Title: Docosahexaenoylcholine

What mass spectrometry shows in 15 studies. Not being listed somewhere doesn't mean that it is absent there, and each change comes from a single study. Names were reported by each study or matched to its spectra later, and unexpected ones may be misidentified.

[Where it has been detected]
  blood plasma (Homo sapiens) [9 studies]
  blood serum (Homo sapiens) [2 studies]
  blood serum (Mus musculus) [2 studies]
  MDCK cells (Canis lupus familiaris) [1 study]
  blood serum (Homo sapiens with Plasmodium falciparum) [1 study]
  blood plasma (Mus musculus) [1 study]
  blood plasma (Rattus norvegicus) [1 study]

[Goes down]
  obesity without neuropathy vs lean controls, in blood plasma of obese adults vs blood plasma of lean adults without neuropathy: 3.4-fold (n=43)
  obese with neuropathy vs lean controls, in blood plasma of obese adults vs blood plasma of lean adults without neuropathy: 2.5-fold (n=43)
  Crohn disease vs non-IBD controls, in serum of adult people: 1.9-fold (n=20)